Cytokine-treated versus untreated human melanoma cells: whole-cell proteome

Human melanoma cells were exposed to cytokines that upregulate the MHC class I antigen processing and presentation machinery, then compared with untreated cells by label-free proteomics of total lysates. Interferons act through JAK–STAT signalling to induce interferon-stimulated genes, including antigen-processing components.

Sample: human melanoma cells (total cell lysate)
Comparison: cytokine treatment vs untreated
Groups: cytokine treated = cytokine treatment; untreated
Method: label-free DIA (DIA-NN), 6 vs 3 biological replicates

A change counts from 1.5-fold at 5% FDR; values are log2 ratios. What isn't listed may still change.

Of 7334 proteins compared, 24 were higher and 1 lower in “cytokine treated” than in “untreated”.

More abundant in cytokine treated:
MX1 | +9.4, 6/6 agree, q=0.03
OAS2 | +5.7, 6/6 agree, q=0.04
IFIT2 | +5.2, 6/6 agree, q=0.006
ISG15 | +5.1, 6/6 agree, q=0.02
IFIT3 | +4.8, 6/6 agree, q=0.03
RIGI | +4.6, 6/6 agree, q=0.003
CMPK2 | +4.1, 6/6 agree, q=0.02
SAMD9L | +3.9, 6/6 agree, q=0.003
TRIM22 | +3.7, 6/6 agree, q=0.006
IFIH1 | +3.6, 6/6 agree, q=0.01
DHX58 | +3.5, 6/6 agree, q=0.02
PLSCR1 | +3.3, 6/6 agree, q=0.003
SAMHD1 | +3.2, 6/6 agree, q=0.006
PSMB10 | +3.1, 6/6 agree, q=0.02
IRF9 | +3.0, 6/6 agree, q=0.006
TRIM21 | +2.7, 6/6 agree, q=0.02
DDX60 | +2.3, 6/6 agree, q=0.05
SAMD9 | +2.1, 6/6 agree, q=0.01
DTX3L | +2.1, 6/6 agree, q=0.02
RNF213 | +2.0, 6/6 agree, q=0.01
NMI | +2.0, 6/6 agree, q=0.01
IFI35 | +2.0, 6/6 agree, q=0.01
PSMB9 | +1.8, 6/6 agree, q=0.02
MLKL | +1.8, 6/6 agree, q=0.05

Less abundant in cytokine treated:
HPGD | -2.4, 3/3 agree, q=0.02

The proteins that rise are almost all classic interferon-stimulated genes. They include antiviral effectors (MX1, OAS2, IFIT2, IFIT3, ISG15), the RNA sensors RIG-I, MDA5 (IFIH1) and LGP2 (DHX58), the transcription factor IRF9, and the immunoproteasome subunits PSMB9 and PSMB10 that shape peptides for MHC class I. Very large folds such as that of MX1 reflect induction from a level close to the detection limit in untreated cells.